Pseudomonas putida OmpA family protein (PP_0773)

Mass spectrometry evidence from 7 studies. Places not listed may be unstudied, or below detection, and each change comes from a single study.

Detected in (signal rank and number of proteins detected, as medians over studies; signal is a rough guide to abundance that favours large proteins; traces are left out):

- cultured cells | #760 of 1800 (7 studies, 280 to 1000)

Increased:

- Pseudomonas putida KT2440 wild-type strain cultures | acetate vs glucose as carbon source | 2.4× (n=3)
- Pseudomonas putida KT2440 wild-type strain cultures | glucose with acetate vs glucose alone | 2.4× (n=3)
- Pseudomonas putida KT2440 engineered strain 2595 | 48 h vs 8 h in tubes | 2.8× (n=3)
- genome-reduced Pseudomonas putida KT2440 SEM1.4 cells grown on acetate minimal medium | gacA E197K and fabB L77P double mutant vs parental strain, both grown in 100 mM acetate | 1.6× (n=4)